Trypanosoma cruzi TCDM_02960, 26S proteasome regulatory non-ATPase subunit

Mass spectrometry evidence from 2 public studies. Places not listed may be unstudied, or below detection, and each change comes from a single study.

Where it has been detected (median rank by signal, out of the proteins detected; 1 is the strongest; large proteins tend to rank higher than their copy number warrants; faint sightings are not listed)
* cultured cells (Trypanosoma cruzi with Rattus norvegicus) [no. 260 of 3100 (1 study)]
* cultured cells [no. 410 of 3400 (2 studies, 370 to 450)]

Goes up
* amastigotes vs epimastigotes [Trypanosoma cruzi Sylvio X10 amastigotes purified from infected H9-C2 cardiomyocyte cultures vs Trypanosoma cruzi Sylvio X10 epimastigotes from axenic culture]: 1.5× (n=4)
* cell-derived trypomastigotes vs epimastigotes [Trypanosoma cruzi Sylvio X10 cell culture-derived trypomastigotes from infected H9-C2 cardiomyocyte cultures vs Trypanosoma cruzi Sylvio X10 epimastigotes from axenic culture]: 1.5× (n=4)